# Caenorhabditis elegans rnp-6 – Poly(U)-binding-splicing factor rnp-6

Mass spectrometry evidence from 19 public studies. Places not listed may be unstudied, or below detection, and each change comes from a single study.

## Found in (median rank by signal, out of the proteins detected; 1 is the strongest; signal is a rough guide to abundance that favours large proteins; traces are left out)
* gonad  rank 1700 of 2500 (1 study)
* young adult  rank 2600 of 5200 (2 studies, 2200 to 3000)
* whole body  rank 2700 of 5200 (6 studies, 2500 to 3500)
* whole organism  rank 2500 of 4100 (6 studies, 1300 to 2900)
* whole animal  rank 2900 of 5000 (3 studies, 2500 to 3100)
* L4 larva  rank 3200 of 6000 (1 study)

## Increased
* day 6 vs day 0, wild type, in insoluble protein aggregates from Caenorhabditis elegans: 3.9× (n=3)

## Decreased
* day 15 vs day 1 of adulthood, wild type, in whole adult C. elegans worms: 1.9× (n=4)

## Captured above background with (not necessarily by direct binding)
* GCN-1 pull-down vs N2 control, in GFP-Trap pull-downs from Caenorhabditis elegans: quantified only in GCN-1 IP (n=3)
* UV-crosslinked vs non-crosslinked oligo(dT) capture, wild type, in oligo(dT) pull-downs from young adult wild-type Caenorhabditis elegans worms: 55× (n=2)
* UV-crosslinked vs non-crosslinked oligo(dT) capture, vhl-1(ok161) mutant, in oligo(dT) pull-downs from young adult vhl-1(ok161) mutant Caenorhabditis elegans worms: 33× (n=2)

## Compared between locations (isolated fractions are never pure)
* gonad vs intestine, tissue pooled from five worms, in Caenorhabditis elegans: quantified only in gonad, 5 worms (n=4)